**Scg3 Secretogranin-3, Rattus norvegicus**

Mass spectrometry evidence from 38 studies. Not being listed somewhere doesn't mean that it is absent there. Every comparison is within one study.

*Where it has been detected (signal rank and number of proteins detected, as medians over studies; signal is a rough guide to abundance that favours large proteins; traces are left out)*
neurointermediate lobe of pituitary  #100 of 7400 (2 studies, 86 to 120)
hypothalamus  #14 of 77 (1 study)
dorsal striatum  #13 of 66 (1 study)
amygdala  #14 of 76 (1 study)
prefrontal cortex  #13 of 64 (1 study)
cerebrospinal fluid  #180 of 730 (2 studies, 55 to 310)
cultured neuronal cells  #630 of 6300 (1 study)
PC12 cells  #720 of 3600 (1 study)
nucleus accumbens  #890 of 4600 (3 studies, 14 to 1400)
INS-1 cells  #960 of 5000 (1 study)
INS-1 832/13 cells  #850 of 3200 (1 study)
lateral septum  #1000 of 3800 (1 study)
visual cortex  #850 of 1900 (1 study)
cortical neurons  #1700 of 4700 (1 study)
INS-1E cells  #2100 of 6300 (2 studies, 1200 to 2900)
spinal cord  #2000 of 4900 (5 studies, 18 to 2500)
hippocampus  #2300 of 5600 (5 studies, 970 to 3300)
brain  #2000 of 3600 (4 studies, 1600 to 2600)
medial prefrontal cortex  #2400 of 4500 (1 study)
cerebellum molecular layer  #2600 of 5100 (1 study)
medial amygdala  #2600 of 4500 (1 study)
cerebellar white matter  #2800 of 4900 (1 study)
frontal cortex  #3500 of 5800 (2 studies, 3100 to 3800)
trigeminal ganglion  #3300 of 4800 (1 study)

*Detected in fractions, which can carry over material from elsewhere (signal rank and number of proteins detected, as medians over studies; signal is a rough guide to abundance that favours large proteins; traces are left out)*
cultured neuronal cells, culture medium  #100 of 2900 (1 study)
PC12 cells, culture medium  #180 of 1600 (2 studies, 67 to 300)
INS-1E cells, membranes  #760 of 9300 (1 study)
INS-1E cells, nucleus  #2800 of 9300 (1 study)

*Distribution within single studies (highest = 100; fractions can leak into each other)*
fractions of INS-1E cells: membranes 100, whole 19, nucleus 18, cytoplasm 5

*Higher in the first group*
ATG5 knockout vs wild type [rat PC12 cells (total cell lysate)]: 1.8x (n=3)

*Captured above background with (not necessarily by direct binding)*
UV crosslinking vs no UV, after pacSph labelling [streptavidin pull-downs of pacSph-labelled sphingolipid-protein complexes from Sgpl1-knockout rat Ins1E cells]: 7.3x (n=4, technical repeats)

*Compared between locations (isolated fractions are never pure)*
cytoplasm vs total lysate [Rattus norvegicus INS-1E cells]: 5.3x lower (n=3)
membrane fraction vs total lysate [Rattus norvegicus INS-1E cells]: 4.3x higher (n=3)